**Bos taurus CLYBL CLYBL protein**

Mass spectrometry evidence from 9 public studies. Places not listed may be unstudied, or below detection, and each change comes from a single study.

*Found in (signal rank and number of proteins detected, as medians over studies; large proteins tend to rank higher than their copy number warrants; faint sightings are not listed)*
kidney	no. 560 of 5200 (1 study)
testis	no. 960 of 4400 (1 study)
arcuate nucleus	no. 1400 of 4300 (1 study)
myoblasts	no. 1900 of 4800 (1 study)
rumen epithelium	no. 1700 of 3000 (1 study)
anterior pituitary	no. 2100 of 3800 (1 study)
granulosa cells	no. 2800 of 4100 (1 study)

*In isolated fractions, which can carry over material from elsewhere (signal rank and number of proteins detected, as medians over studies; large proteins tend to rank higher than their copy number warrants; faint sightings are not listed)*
heart, mitochondria	no. 320 of 3500 (1 study)

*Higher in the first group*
estrous cycle day 8-12 vs day 5-7 [corpus luteum of German Fleckvieh dairy cows]: 6.9× (n=8)